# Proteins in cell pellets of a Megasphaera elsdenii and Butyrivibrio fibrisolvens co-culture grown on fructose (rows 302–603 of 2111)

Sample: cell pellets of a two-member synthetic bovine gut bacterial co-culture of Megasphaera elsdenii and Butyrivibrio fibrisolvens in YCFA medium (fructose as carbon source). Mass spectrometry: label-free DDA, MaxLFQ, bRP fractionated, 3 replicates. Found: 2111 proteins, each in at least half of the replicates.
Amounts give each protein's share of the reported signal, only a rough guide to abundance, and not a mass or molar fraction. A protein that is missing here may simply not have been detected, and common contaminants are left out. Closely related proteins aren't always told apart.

Rank	Gene or accession	Description	Organism	Abundance (%)	Detected in
302	SHH69207.1	Alcohol dehydrogenase, class IV	Butyrivibrio fibrisolvens	0.06	3/3
303	SHH46662.1	methylglyoxal synthase	Butyrivibrio fibrisolvens	0.059	3/3
304	AVO73876.1	cell division protein SepF	Megasphaera elsdenii	0.059	3/3
305	AVO74251.1	hypothetical protein C6362_04445	Megasphaera elsdenii	0.058	3/3
306	SHH55110.1	PmbA protein	Butyrivibrio fibrisolvens	0.058	3/3
307	AVO74301.1	(Fe-S)-binding protein	Megasphaera elsdenii	0.058	3/3
308	AVO74962.1	SufS family cysteine desulfurase	Megasphaera elsdenii	0.058	3/3
309	SHI46619.1	phosphoribosylamine--glycine ligase	Butyrivibrio fibrisolvens	0.058	3/3
310	AVO73867.1	basic amino acid ABC transporter substrate-binding protein	Megasphaera elsdenii	0.058	3/3
311	SHI13865.1	LL-diaminopimelate aminotransferase apoenzyme	Butyrivibrio fibrisolvens	0.058	3/3
312	SHH43156.1	Cobalamin synthesis protein cobW C-terminal domain-containing protein	Butyrivibrio fibrisolvens	0.058	3/3
313	SHH41921.1	hypothetical protein SAMN02745229_00397	Butyrivibrio fibrisolvens	0.057	3/3
314	SHH42804.1	hypothetical protein SAMN02745229_00422	Butyrivibrio fibrisolvens	0.057	3/3
315	SHH85794.1	beta-glucosidase	Butyrivibrio fibrisolvens	0.057	3/3
316	SHI10862.1	Inosine-uridine nucleoside N-ribohydrolase	Butyrivibrio fibrisolvens	0.057	3/3
317	AVO74413.1	DNA-directed RNA polymerase subunit beta'	Megasphaera elsdenii	0.056	3/3
318	AVO74489.1	dihydroorotase	Megasphaera elsdenii	0.056	3/3
319	SHI49258.1	3-oxoacyl-[acyl-carrier-protein] synthase II	Butyrivibrio fibrisolvens	0.056	3/3
320	SHI18868.1	GAF domain-containing protein	Butyrivibrio fibrisolvens	0.055	3/3
321	SHI85187.1	threonine synthase	Butyrivibrio fibrisolvens	0.055	3/3
322	AVO74287.1	pyruvate kinase	Megasphaera elsdenii	0.055	3/3
323	SHH88205.1	dUTP pyrophosphatase	Butyrivibrio fibrisolvens	0.055	3/3
324	AVO74439.1	30S ribosomal protein S5	Megasphaera elsdenii	0.054	3/3
325	AVO74201.1	adenylosuccinate synthase	Megasphaera elsdenii	0.054	3/3
326	SHH85117.1	putative aldouronate transport system substrate-binding protein	Butyrivibrio fibrisolvens	0.054	3/3
327	AVO73710.1	nitroreductase family protein	Megasphaera elsdenii	0.054	3/3
328	CS5B02G162800.1			0.053	3/3
329	SHI53666.1	F-type H+-transporting ATPase subunit epsilon	Butyrivibrio fibrisolvens	0.052	3/3
330	SHH52696.1	PTS system, fructose-specific IIC component	Butyrivibrio fibrisolvens	0.052	3/3
331	SHI71951.1	Listeria/Bacterioides repeat-containing protein, partial	Butyrivibrio fibrisolvens	0.052	3/3
332	SHI29994.1	GMP synthase (glutamine-hydrolysing)	Butyrivibrio fibrisolvens	0.052	3/3
333	AVO74226.1	beta-Ala-His dipeptidase	Megasphaera elsdenii	0.051	3/3
334	AVO74248.1	branched-chain amino acid aminotransferase	Megasphaera elsdenii	0.051	3/3
335	SHI92596.1	hypothetical protein SAMN02745229_03850	Butyrivibrio fibrisolvens	0.051	3/3
336	SHH11616.1	Nucleoside-diphosphate-sugar epimerase	Butyrivibrio fibrisolvens	0.05	3/3
337	AVO74537.1	dihydroxyacetone kinase subunit DhaK	Megasphaera elsdenii	0.05	3/3
338	AVO73480.1	translational GTPase TypA	Megasphaera elsdenii	0.05	3/3
339	AVO74451.1	50S ribosomal protein L17	Megasphaera elsdenii	0.05	3/3
340	AVO74290.1	hydroxylamine reductase	Megasphaera elsdenii	0.05	3/3
341	AVO74244.1	glutaredoxin	Megasphaera elsdenii	0.05	3/3
342	SHI20371.1	GDPmannose 4,6-dehydratase	Butyrivibrio fibrisolvens	0.05	3/3
343	SHH87629.1	TldD protein	Butyrivibrio fibrisolvens	0.05	3/3
344	SHI11750.1	hypothetical protein SAMN02745229_01520	Butyrivibrio fibrisolvens	0.05	3/3
345	SHH85143.1	beta-fructofuranosidase	Butyrivibrio fibrisolvens	0.049	3/3
346	AVO75000.1	aspartate kinase	Megasphaera elsdenii	0.049	3/3
347	SHJ03756.1	dTDP-4-dehydrorhamnose 3,5-epimerase	Butyrivibrio fibrisolvens	0.049	3/3
348	SHH94261.1	TIGR00255 family protein	Butyrivibrio fibrisolvens	0.049	3/3
349	AVO75064.1	polyribonucleotide nucleotidyltransferase	Megasphaera elsdenii	0.049	3/3
350	SHI20392.1	dTDP-4-dehydrorhamnose reductase	Butyrivibrio fibrisolvens	0.049	3/3
351	AVO75439.1	phosphoribosylformylglycinamidine cyclo-ligase	Megasphaera elsdenii	0.049	3/3
352	SHI88704.1	UDP-glucose 4-epimerase	Butyrivibrio fibrisolvens	0.048	3/3
353	AVO74566.1	transketolase	Megasphaera elsdenii	0.048	3/3
354	SHI59001.1	translation initiation factor IF-2	Butyrivibrio fibrisolvens	0.048	3/3
355	SHJ03314.1	hypothetical protein SAMN02745229_04003	Butyrivibrio fibrisolvens	0.048	3/3
356	AVO74416.1	30S ribosomal protein S7	Megasphaera elsdenii	0.048	3/3
357	SHI83163.1	hypothetical protein SAMN02745229_03710	Butyrivibrio fibrisolvens	0.048	3/3
358	AVO73844.1	CTP synthase	Megasphaera elsdenii	0.048	3/3
359	SHI12701.1	phosphoglucomutase	Butyrivibrio fibrisolvens	0.047	3/3
360	AVO73804.1	hypothetical protein C6362_01915	Megasphaera elsdenii	0.047	3/3
361	AVO73765.1	[acyl-carrier-protein] S-malonyltransferase	Megasphaera elsdenii	0.047	3/3
362	SHI28345.1	glucose-1-phosphate thymidylyltransferase	Butyrivibrio fibrisolvens	0.047	3/3
363	SHI25345.1	cysteinyl-tRNA synthetase	Butyrivibrio fibrisolvens	0.047	3/3
364	AVO74910.1	ribose 5-phosphate isomerase B	Megasphaera elsdenii	0.046	3/3
365	AVO73684.1	CBS domain-containing protein	Megasphaera elsdenii	0.046	3/3
366	SHI77667.1	acetolactate synthase, small subunit	Butyrivibrio fibrisolvens	0.046	3/3
367	SHI28500.1	flagellar assembly factor FliW	Butyrivibrio fibrisolvens	0.046	3/3
368	SHJ08253.1	acetyl-CoA C-acetyltransferase	Butyrivibrio fibrisolvens	0.046	3/3
369	SHI26006.1	Fe-S cluster assembly ATP-binding protein	Butyrivibrio fibrisolvens	0.046	3/3
370	SHI15130.1	hypothetical protein SAMN02745229_01676	Butyrivibrio fibrisolvens	0.046	3/3
371	AVO73854.1	universal stress protein	Megasphaera elsdenii	0.046	3/3
372	SHI51999.1	glucokinase	Butyrivibrio fibrisolvens	0.045	3/3
373	SHI40628.1	GTP-binding protein	Butyrivibrio fibrisolvens	0.045	3/3
374	SHI28613.1	xylulokinase	Butyrivibrio fibrisolvens	0.045	3/3
375	SHH85703.1	alpha-N-arabinofuranosidase	Butyrivibrio fibrisolvens	0.045	3/3
376	AVO75182.1	alpha-D-glucose phosphate-specific phosphoglucomutase	Megasphaera elsdenii	0.045	3/3
377	SHI20474.1	rod shape-determining protein MreB	Butyrivibrio fibrisolvens	0.045	3/3
378	AVO74575.1	ribonuclease Y	Megasphaera elsdenii	0.045	3/3
379	SHH13721.1	CxxC motif-containing protein	Butyrivibrio fibrisolvens	0.045	3/3
380	SHI29492.1	raffinose/stachyose/melibiose transport system substrate-binding protein	Butyrivibrio fibrisolvens	0.045	3/3
381	AVO75292.1	proline--tRNA ligase	Megasphaera elsdenii	0.044	3/3
382	SHI20070.1	dipeptidase	Butyrivibrio fibrisolvens	0.044	3/3
383	SHH42247.1	D-3-phosphoglycerate dehydrogenase	Butyrivibrio fibrisolvens	0.044	3/3
384	SHH66505.1	Ribose 5-phosphate isomerase RpiB	Butyrivibrio fibrisolvens	0.044	3/3
385	SHI29355.1	Ribosomal 50S subunit-recycling heat shock protein, contains S4 domain	Butyrivibrio fibrisolvens	0.043	3/3
386	SHI43357.1	Isoleucyl-tRNA synthetase	Butyrivibrio fibrisolvens	0.043	3/3
387	AVO75184.1	PFL family protein	Megasphaera elsdenii	0.043	3/3
388	SHI35976.1	carbamate kinase	Butyrivibrio fibrisolvens	0.043	3/3
389	AVO74434.1	50S ribosomal protein L5	Megasphaera elsdenii	0.043	3/3
390	AVO74883.1	lactate permease	Megasphaera elsdenii	0.043	3/3
391	AVO74804.1	phenylalanine--tRNA ligase subunit beta	Megasphaera elsdenii	0.043	3/3
392	AVO74127.1	crotonase	Megasphaera elsdenii	0.043	3/3
393	SHJ05383.1	SCP-2 sterol transfer family protein	Butyrivibrio fibrisolvens	0.043	3/3
394	AVO74298.1	cysteine synthase A	Megasphaera elsdenii	0.043	3/3
395	SHI99591.1	5'-nucleotidase	Butyrivibrio fibrisolvens	0.042	3/3
396	SHI12658.1	6-phosphofructokinase 1	Butyrivibrio fibrisolvens	0.042	3/3
397	AVO74509.1	2,3-bisphosphoglycerate-independent phosphoglycerate mutase	Megasphaera elsdenii	0.042	3/3
398	SHI18329.1	protein of unknown function	Butyrivibrio fibrisolvens	0.042	3/3
399	SHI46371.1	orotate phosphoribosyltransferase	Butyrivibrio fibrisolvens	0.042	3/3
400	SHI43309.1	zinc-ribbon domain-containing protein	Butyrivibrio fibrisolvens	0.041	3/3
401	AVO75116.1	glucose-1-phosphate adenylyltransferase	Megasphaera elsdenii	0.041	3/3
402	SHJ07178.1	Nitroreductase	Butyrivibrio fibrisolvens	0.041	3/3
403	SHI49305.1	3-oxoacyl-[acyl-carrier-protein] reductase	Butyrivibrio fibrisolvens	0.041	3/3
404	SHI27037.1	large subunit ribosomal protein L16	Butyrivibrio fibrisolvens	0.041	3/3
405	AVO73564.1	translation initiation factor IF-2	Megasphaera elsdenii	0.041	3/3
406	SHI27131.1	translation initiation factor IF-1	Butyrivibrio fibrisolvens	0.041	3/3
407	SHH46515.1	lactaldehyde reductase	Butyrivibrio fibrisolvens	0.041	3/3
408	AVO74941.1	glycerophosphodiester phosphodiesterase	Megasphaera elsdenii	0.041	3/3
409	SHI70019.1	ABC transporter	Butyrivibrio fibrisolvens	0.04	3/3
410	SHI48475.1	leucyl-tRNA synthetase	Butyrivibrio fibrisolvens	0.04	3/3
411	AVO74077.1	50S ribosomal protein L11	Megasphaera elsdenii	0.04	3/3
412	SHI72801.1	aspartyl aminopeptidase	Butyrivibrio fibrisolvens	0.04	3/3
413	SHH94531.1	glycerate dehydrogenase	Butyrivibrio fibrisolvens	0.04	3/3
414	SHH41302.1	hypothetical protein SAMN02745229_00379	Butyrivibrio fibrisolvens	0.04	3/3
415	SHI28422.1	hypothetical protein SAMN02745229_02757	Butyrivibrio fibrisolvens	0.04	3/3
416	AVO73737.1	redox-regulated ATPase YchF	Megasphaera elsdenii	0.04	3/3
417	SHI23123.1	EDD domain protein, DegV family	Butyrivibrio fibrisolvens	0.04	3/3
418	SHI04344.1	glucose-1-phosphate adenylyltransferase	Butyrivibrio fibrisolvens	0.039	3/3
419	SHI47303.1	phosphoribosylformylglycinamidine synthase	Butyrivibrio fibrisolvens	0.039	3/3
420	SHH52783.1	phosphotransferase system, enzyme I, PtsI	Butyrivibrio fibrisolvens	0.039	3/3
421	AVO74232.1	30S ribosomal protein S6	Megasphaera elsdenii	0.039	3/3
422	AVO73764.1	3-oxoacyl-[acyl-carrier-protein] reductase	Megasphaera elsdenii	0.039	3/3
423	AVO73725.1	phosphoenolpyruvate synthase	Megasphaera elsdenii	0.039	3/3
424	SHI49353.1	[acyl-carrier-protein] S-malonyltransferase	Butyrivibrio fibrisolvens	0.039	3/3
425	SHH94113.1	tRNA pseudouridine38-40 synthase	Butyrivibrio fibrisolvens	0.039	3/3
426	AVO75194.1	ATP synthase F1 subunit gamma	Megasphaera elsdenii	0.039	3/3
427	AVO74291.1	peptidylprolyl isomerase	Megasphaera elsdenii	0.038	3/3
428	SHI49446.1	3-oxoacyl-[acyl-carrier-protein] synthase-3	Butyrivibrio fibrisolvens	0.038	3/3
429	SHI23338.1	RNA-binding protein	Butyrivibrio fibrisolvens	0.038	3/3
430	AVO74446.1	translation initiation factor IF-1	Megasphaera elsdenii	0.038	3/3
431	AVO75063.1	30S ribosomal protein S15	Megasphaera elsdenii	0.038	3/3
432	SHI13819.1	HSP20 family protein	Butyrivibrio fibrisolvens	0.038	3/3
433	SHI72756.1	SseB protein N-terminal domain-containing protein	Butyrivibrio fibrisolvens	0.038	3/3
434	SHI38194.1	beta-1,4-mannooligosaccharide/beta-1,4-mannosyl-N-acetylglucosamine phosphorylase	Butyrivibrio fibrisolvens	0.038	3/3
435	AVO74384.1	50S ribosomal protein L9	Megasphaera elsdenii	0.038	3/3
436	SHH03631.1	glutamate synthase (NADPH/NADH) small chain	Butyrivibrio fibrisolvens	0.038	3/3
437	SHH84378.1	NAD(P)H dehydrogenase (quinone)	Butyrivibrio fibrisolvens	0.038	3/3
438	SHI11831.1	hydrogenase nickel incorporation protein HypB	Butyrivibrio fibrisolvens	0.037	3/3
439	SHI29943.1	asparaginyl-tRNA synthetase	Butyrivibrio fibrisolvens	0.037	3/3
440	AVO74526.1	phosphoglucosamine mutase	Megasphaera elsdenii	0.037	3/3
441	SHH12656.1	oligoendopeptidase, M3 family	Butyrivibrio fibrisolvens	0.037	3/3
442	AVO74689.1	methylmalonyl-CoA carboxyltransferase	Megasphaera elsdenii	0.037	3/3
443	SHH93999.1	hypothetical protein SAMN02745229_01245	Butyrivibrio fibrisolvens	0.037	3/3
444	SHI35611.1	multiple sugar transport system substrate-binding protein	Butyrivibrio fibrisolvens	0.037	3/3
445	SHH47508.1	acetate kinase	Butyrivibrio fibrisolvens	0.037	3/3
446	AVO73590.1	cysteine--tRNA ligase	Megasphaera elsdenii	0.037	3/3
447	SHH52657.1	1-phosphofructokinase	Butyrivibrio fibrisolvens	0.037	3/3
448	SHH46703.1	Flavorubredoxin	Butyrivibrio fibrisolvens	0.037	3/3
449	SHI26001.1	Fe-S cluster assembly protein SufB	Butyrivibrio fibrisolvens	0.037	3/3
450	SHH69564.1	multiple sugar transport system substrate-binding protein	Butyrivibrio fibrisolvens	0.037	3/3
451	SHI29052.1	methionyl-tRNA synthetase	Butyrivibrio fibrisolvens	0.037	3/3
452	AVO73494.1	50S ribosomal protein L21	Megasphaera elsdenii	0.037	3/3
453	AVO75186.1	UDP-N-acetylglucosamine 2-epimerase (non-hydrolyzing)	Megasphaera elsdenii	0.037	3/3
454	SHI47034.1	arabinogalactan oligomer / maltooligosaccharide transport system permease protein	Butyrivibrio fibrisolvens	0.036	3/3
455	SHJ06838.1	Predicted acetyltransferase	Butyrivibrio fibrisolvens	0.036	3/3
456	SHH48201.1	uridine phosphorylase	Butyrivibrio fibrisolvens	0.036	3/3
457	SHI40534.1	4-hydroxy-tetrahydrodipicolinate synthase	Butyrivibrio fibrisolvens	0.036	3/3
458	AVO75437.1	IMP cyclohydrolase	Megasphaera elsdenii	0.036	3/3
459	WP_014015875.1	outer membrane protein assembly factor	Megasphaera elsdenii	0.036	3/3
460	SHI62601.1	C_GCAxxG_C_C family probable redox protein	Butyrivibrio fibrisolvens	0.036	3/3
461	AVO73757.1	acyl-CoA dehydrogenase	Megasphaera elsdenii	0.035	3/3
462	AVO75488.1	Asp-tRNA(Asn)/Glu-tRNA(Gln) amidotransferase subunit GatA	Megasphaera elsdenii	0.035	3/3
463	SHI24225.1	redox-sensing transcriptional repressor	Butyrivibrio fibrisolvens	0.035	3/3
464	AVO74545.1	serine--tRNA ligase	Megasphaera elsdenii	0.035	3/3
465	AVO75179.1	glutamine synthetase	Megasphaera elsdenii	0.035	3/3
466	SHI24101.1	alanyl-tRNA synthetase	Butyrivibrio fibrisolvens	0.035	3/3
467	SHI25366.1	large subunit ribosomal protein L31	Butyrivibrio fibrisolvens	0.035	3/3
468	AVO74807.1	ATP-dependent Clp protease ATP-binding subunit ClpX	Megasphaera elsdenii	0.035	3/3
469	SHI93598.1	hypothetical protein SAMN02745229_03861	Butyrivibrio fibrisolvens	0.034	3/3
470	AVO75183.1	ACT domain-containing protein	Megasphaera elsdenii	0.034	3/3
471	SHI29708.1	alpha-D-xyloside xylohydrolase	Butyrivibrio fibrisolvens	0.034	3/3
472	SHH69128.1	putative multiple sugar transport system ATP-binding protein	Butyrivibrio fibrisolvens	0.034	3/3
473	AVO74485.1	orotate phosphoribosyltransferase	Megasphaera elsdenii	0.034	3/3
474	SHH55143.1	TldD protein	Butyrivibrio fibrisolvens	0.034	3/3
475	SHI20769.1	molecular chaperone DnaJ	Butyrivibrio fibrisolvens	0.034	3/3
476	AVO74649.1	aspartate-semialdehyde dehydrogenase	Megasphaera elsdenii	0.034	3/3
477	SHI15366.1	two-component system, chemotaxis family, response regulator CheB	Butyrivibrio fibrisolvens	0.034	3/3
478	SHJ06930.1	Phosphorylase superfamily protein	Butyrivibrio fibrisolvens	0.034	3/3
479	AVO74225.1	oligopeptide transporter, OPT family	Megasphaera elsdenii	0.034	3/3
480	SHI38533.1	zinc-ribbon domain-containing protein	Butyrivibrio fibrisolvens	0.034	3/3
481	SHH02919.1	dihydroxy-acid dehydratase	Butyrivibrio fibrisolvens	0.034	3/3
482	SHI84443.1	cytidylate kinase	Butyrivibrio fibrisolvens	0.033	3/3
483	AVO73778.1	3-deoxy-8-phosphooctulonate synthase	Megasphaera elsdenii	0.033	3/3
484	SHI20000.1	Uncharacterized conserved protein, contains tandem ACT domains	Butyrivibrio fibrisolvens	0.033	3/3
485	SHH87656.1	PmbA protein	Butyrivibrio fibrisolvens	0.033	3/3
486	SHI04549.1	ribose 5-phosphate isomerase B	Butyrivibrio fibrisolvens	0.033	3/3
487	CCC72580.1	serine transporter	Megasphaera elsdenii	0.033	3/3
488	AVO74837.1	S-layer homology domain-containing protein	Megasphaera elsdenii	0.033	3/3
489	AVO74625.1	30S ribosomal protein S4	Megasphaera elsdenii	0.033	3/3
490	SHI92308.1	homoserine dehydrogenase	Butyrivibrio fibrisolvens	0.033	3/3
491	AVO73486.1	hypothetical protein C6362_00120	Megasphaera elsdenii	0.033	3/3
492	SHI49404.1	enoyl-[acyl-carrier protein] reductase II	Butyrivibrio fibrisolvens	0.033	3/3
493	AVO74380.1	hypothetical protein C6362_05210	Megasphaera elsdenii	0.033	3/3
494	SHI12648.1	Carbon starvation protein CstA	Butyrivibrio fibrisolvens	0.033	3/3
495	SHH87911.1	5-methylthioadenosine/S-adenosylhomocysteine deaminase	Butyrivibrio fibrisolvens	0.033	3/3
496	SHI20048.1	branched-chain amino acid transport system substrate-binding protein	Butyrivibrio fibrisolvens	0.033	3/3
497	SHI28945.1	lysyl-tRNA synthetase, class 2	Butyrivibrio fibrisolvens	0.032	3/3
498	SHH13428.1	flotillin	Butyrivibrio fibrisolvens	0.032	3/3
499	SHI18580.1	multiple sugar transport system ATP-binding protein	Butyrivibrio fibrisolvens	0.032	3/3
500	SHI84711.1	electron transport complex protein RnfC	Butyrivibrio fibrisolvens	0.032	3/3
501	SHI23093.1	hypothetical protein SAMN02745229_02239	Butyrivibrio fibrisolvens	0.032	3/3
502	SHI11709.1	LPXTG-motif cell wall anchor domain-containing protein/fimbrial isopeptide formation D2 domain-containing protein	Butyrivibrio fibrisolvens	0.032	3/3
503	AVO74444.1	type I methionyl aminopeptidase	Megasphaera elsdenii	0.032	3/3
504	SHH66942.1	saccharopine dehydrogenase (NAD+, L-lysine forming)	Butyrivibrio fibrisolvens	0.032	3/3
505	AVO73786.1	3-hydroxyacyl-[acyl-carrier-protein] dehydratase FabZ	Megasphaera elsdenii	0.032	3/3
506	SHI15226.1	septum site-determining protein MinD	Butyrivibrio fibrisolvens	0.032	3/3
507	SHI92359.1	aspartate kinase	Butyrivibrio fibrisolvens	0.032	3/3
508	AVO73495.1	hydrogenase	Megasphaera elsdenii	0.032	3/3
509	AVO74131.1	ferritin	Megasphaera elsdenii	0.031	3/3
510	SHI77965.1	F-type H+-transporting ATPase subunit alpha	Butyrivibrio fibrisolvens	0.031	3/3
511	SHI26074.1	adenosylhomocysteine nucleosidase	Butyrivibrio fibrisolvens	0.031	3/3
512	SHI43912.1	dihydroorotate dehydrogenase (NAD+) catalytic subunit	Butyrivibrio fibrisolvens	0.031	3/3
513	WP_014016428.1	aminotransferase class I/II-fold pyridoxal phosphate-dependent enzyme	Megasphaera elsdenii	0.031	3/3
514	SHH13877.1	Protein of unknown function	Butyrivibrio fibrisolvens	0.031	3/3
515	AVO74802.1	acyl-CoA dehydrogenase	Megasphaera elsdenii	0.031	3/3
516	AVO73821.1	lysine--tRNA ligase	Megasphaera elsdenii	0.031	3/3
517	AVO74490.1	carbamoyl-phosphate synthase small subunit	Megasphaera elsdenii	0.031	3/3
518	SHH45800.1	ABC-type glycerol-3-phosphate transport system, substrate-binding protein	Butyrivibrio fibrisolvens	0.031	3/3
519	SHJ10246.1	glutamine synthetase	Butyrivibrio fibrisolvens	0.031	3/3
520	AVO74554.1	TolC family protein	Megasphaera elsdenii	0.03	3/3
521	SHH03981.1	glucose-1-phosphate adenylyltransferase	Butyrivibrio fibrisolvens	0.03	3/3
522	SHH01852.1	thioredoxin	Butyrivibrio fibrisolvens	0.03	3/3
523	AVO75265.1	FAA hydrolase family protein	Megasphaera elsdenii	0.03	3/3
524	SHI38896.1	thymidylate synthase	Butyrivibrio fibrisolvens	0.03	3/3
525	SHI24501.1	phenylalanyl-tRNA synthetase beta subunit	Butyrivibrio fibrisolvens	0.03	3/3
526	AVO73884.1	glucose-6-phosphate isomerase	Megasphaera elsdenii	0.03	3/3
527	SHH48091.1	hypothetical protein SAMN02745229_00543	Butyrivibrio fibrisolvens	0.03	3/3
528	AVO74427.1	50S ribosomal protein L22	Megasphaera elsdenii	0.03	3/3
529	SHI15347.1	purine-binding chemotaxis protein CheW	Butyrivibrio fibrisolvens	0.03	3/3
530	SHI05094.1	small subunit ribosomal protein S1	Butyrivibrio fibrisolvens	0.03	3/3
531	AVO73735.1	flavodoxin	Megasphaera elsdenii	0.03	3/3
532	WP_021906549.1	50S ribosomal protein L1		0.029	2/3
533	AVO74423.1	50S ribosomal protein L4	Megasphaera elsdenii	0.029	3/3
534	WP_014016681.1	amidohydrolase	Megasphaera elsdenii	0.029	3/3
535	AVO75178.1	GatB/YqeY domain-containing protein	Megasphaera elsdenii	0.029	3/3
536	WP_014015631.1	iron-containing alcohol dehydrogenase family protein	Megasphaera elsdenii	0.029	3/3
537	SHI29587.1	5'-nucleotidase /3'-nucleotidase /exopolyphosphatase	Butyrivibrio fibrisolvens	0.029	3/3
538	SHH53941.1	peptide/nickel transport system substrate-binding protein	Butyrivibrio fibrisolvens	0.029	3/3
539	SHH13802.1	glycerol-3-phosphate dehydrogenase	Butyrivibrio fibrisolvens	0.029	3/3
540	SHI58472.1	1-deoxy-D-xylulose 5-phosphate reductoisomerase	Butyrivibrio fibrisolvens	0.029	3/3
541	AVO74674.1	16S rRNA processing protein RimM	Megasphaera elsdenii	0.029	3/3
542	AVO75530.1	ATP-dependent protease ATPase subunit HslU	Megasphaera elsdenii	0.029	3/3
543	AVO74917.1	30S ribosomal protein S9	Megasphaera elsdenii	0.029	3/3
544	SHJ03344.1	aspartate aminotransferase	Butyrivibrio fibrisolvens	0.029	3/3
545	AVO73518.1	molecular chaperone DnaJ	Megasphaera elsdenii	0.029	3/3
546	AVO74046.1	GGGtGRT protein	Megasphaera elsdenii	0.028	3/3
547	SHI27749.1	reactive intermediate/imine deaminase	Butyrivibrio fibrisolvens	0.028	3/3
548	SHI59895.1	transcriptional regulator, ArgR family	Butyrivibrio fibrisolvens	0.028	3/3
549	SHI04569.1	L-threonylcarbamoyladenylate synthase	Butyrivibrio fibrisolvens	0.028	3/3
550	SHH88385.1	ABC-2 type transport system ATP-binding protein	Butyrivibrio fibrisolvens	0.028	3/3
551	SHI18877.1	hypothetical protein SAMN02745229_01983	Butyrivibrio fibrisolvens	0.028	3/3
552	SHI50009.1	glutathione peroxidase	Butyrivibrio fibrisolvens	0.028	3/3
553	SHI43823.1	dihydroorotase	Butyrivibrio fibrisolvens	0.028	3/3
554	SHH03667.1	ferredoxin--NADP+ reductase	Butyrivibrio fibrisolvens	0.028	3/3
555	SHI13905.1	arabinoxylan arabinofuranohydrolase	Butyrivibrio fibrisolvens	0.028	3/3
556	SHI35109.1	hypothetical protein SAMN02745229_02947	Butyrivibrio fibrisolvens	0.027	3/3
557	SHH88488.1	glutamyl-tRNA synthetase	Butyrivibrio fibrisolvens	0.027	3/3
558	AVO75441.1	5-(carboxyamino)imidazole ribonucleotide mutase	Megasphaera elsdenii	0.027	3/3
559	SHI59518.1	NusB antitermination factor	Butyrivibrio fibrisolvens	0.027	3/3
560	SHH47805.1	threonine dehydratase	Butyrivibrio fibrisolvens	0.027	3/3
561	AVO74007.1	lactate utilization protein	Megasphaera elsdenii	0.027	3/3
562	SHI18773.1	hypothetical protein SAMN02745229_01972	Butyrivibrio fibrisolvens	0.027	2/3
563	SHI46203.1	D-methionine transport system substrate-binding protein	Butyrivibrio fibrisolvens	0.027	3/3
564	SHI04511.1	dCMP deaminase	Butyrivibrio fibrisolvens	0.027	3/3
565	SHH42980.1	Nicotinamidase-related amidase	Butyrivibrio fibrisolvens	0.027	3/3
566	SHI27777.1	valyl-tRNA synthetase	Butyrivibrio fibrisolvens	0.027	3/3
567	AVO75485.1	glutamine--tRNA ligase/YqeY domain fusion protein	Megasphaera elsdenii	0.027	3/3
568	AVO73835.1	Lrp/AsnC family transcriptional regulator	Megasphaera elsdenii	0.027	3/3
569	AVO74664.1	pyridoxal phosphate-dependent aminotransferase	Megasphaera elsdenii	0.027	3/3
570	SHI28493.1	carbon storage regulator, CsrA	Butyrivibrio fibrisolvens	0.026	3/3
571	SHI89980.1	SecD/SecF fusion protein	Butyrivibrio fibrisolvens	0.026	3/3
572	AVO74428.1	30S ribosomal protein S3	Megasphaera elsdenii	0.026	3/3
573	SHI36110.1	uncharacterized protein SAMN02745229_02969	Butyrivibrio fibrisolvens	0.026	3/3
574	AVO74425.1	50S ribosomal protein L2	Megasphaera elsdenii	0.026	3/3
575	SHI11573.1	dipeptidase D	Butyrivibrio fibrisolvens	0.026	3/3
576	SHI12585.1	O-acetylhomoserine (thiol)-lyase	Butyrivibrio fibrisolvens	0.026	3/3
577	SHI39594.1	pyruvate kinase	Butyrivibrio fibrisolvens	0.026	3/3
578	SHI20855.1	hypothetical protein SAMN02745229_02096	Butyrivibrio fibrisolvens	0.026	3/3
579	AVO74564.1	toxic anion resistance protein	Megasphaera elsdenii	0.026	3/3
580	SHI94361.1	diamine N-acetyltransferase	Butyrivibrio fibrisolvens	0.026	3/3
581	SHI21763.1	enolase	Butyrivibrio fibrisolvens	0.026	3/3
582	AVO74515.1	L-sorbose 1-phosphate reductase	Megasphaera elsdenii	0.026	3/3
583	SHI93465.1	ABC-type glycerol-3-phosphate transport system, substrate-binding protein	Butyrivibrio fibrisolvens	0.025	3/3
584	SHH41036.1	ribonucrease Y	Butyrivibrio fibrisolvens	0.025	3/3
585	SHI15036.1	hypothetical protein SAMN02745229_01668	Butyrivibrio fibrisolvens	0.025	2/3
586	SHI13530.1	Helix-turn-helix	Butyrivibrio fibrisolvens	0.025	3/3
587	SHI70475.1	XTP/dITP diphosphohydrolase	Butyrivibrio fibrisolvens	0.025	3/3
588	SHI11545.1	large subunit ribosomal protein L35	Butyrivibrio fibrisolvens	0.025	3/3
589	AVO73965.1	3-deoxy-7-phosphoheptulonate synthase	Megasphaera elsdenii	0.025	3/3
590	SHI70739.1	cellobiose phosphorylase	Butyrivibrio fibrisolvens	0.025	3/3
591	AVO73832.1	bifunctional 3,4-dihydroxy-2-butanone-4-phosphate synthase/GTP cyclohydrolase II	Megasphaera elsdenii	0.025	3/3
592	SHH53460.1	hypothetical protein SAMN02745229_00605	Butyrivibrio fibrisolvens	0.025	3/3
593	SHI03810.1	dTDP-4-amino-4,6-dideoxygalactose transaminase	Butyrivibrio fibrisolvens	0.025	3/3
594	AVO75324.1	peptide deformylase	Megasphaera elsdenii	0.025	3/3
595	SHH42085.1	zinc-ribbon domain-containing protein	Butyrivibrio fibrisolvens	0.025	3/3
596	SHI26876.1	preprotein translocase subunit SecA	Butyrivibrio fibrisolvens	0.025	3/3
597	AVO74795.1	ADP-glyceromanno-heptose 6-epimerase	Megasphaera elsdenii	0.025	3/3
598	AVO74955.1	hypothetical protein C6362_08460	Megasphaera elsdenii	0.025	3/3
599	SHH41145.1	manganese-dependent inorganic pyrophosphatase	Butyrivibrio fibrisolvens	0.025	3/3
600	SHJ06669.1	Helix-turn-helix domain-containing protein	Butyrivibrio fibrisolvens	0.024	3/3
601	SHJ04655.1	Transglutaminase-like superfamily protein	Butyrivibrio fibrisolvens	0.024	3/3
602	SHH03942.1	glucose-1-phosphate adenylyltransferase	Butyrivibrio fibrisolvens	0.024	3/3
603	SHI12912.1	4Fe-4S dicluster domain-containing protein	Butyrivibrio fibrisolvens	0.024	3/3